Felis catus GNAI2 (Guanine nucleotide-binding protein G(i) subunit alpha-2) [A0ABI8ARD0]

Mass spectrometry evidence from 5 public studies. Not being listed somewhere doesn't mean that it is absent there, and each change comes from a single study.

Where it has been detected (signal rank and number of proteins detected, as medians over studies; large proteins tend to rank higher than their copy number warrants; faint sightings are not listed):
* renal medulla	rank 330 of 2400 (1 study)
* renal cortex	rank 370 of 2600 (1 study)
* brain	rank 320 of 1300 (1 study)
* connective tissue	rank 510 of 1800 (1 study)
* oocytes	rank 970 of 3200 (1 study)
* blood serum	rank 720 of 1600 (1 study)